## Homo sapiens B2RBB2, cDNA, FLJ95416, highly similar to Homo sapiens phosphatidylinositol glycan, class S (PIGS), mRNA

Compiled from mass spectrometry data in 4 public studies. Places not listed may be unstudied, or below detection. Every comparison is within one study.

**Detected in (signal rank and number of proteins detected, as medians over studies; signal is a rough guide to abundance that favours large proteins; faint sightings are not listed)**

craniopharyngioma — rank 1900 of 5300 (1 study)
hTERT-BJ-5ta fibroblasts — rank 1400 of 2300 (1 study)
coronary artery smooth muscle cells — rank 2700 of 4000 (1 study)
T2 cells — rank 3000 of 4700 (1 study)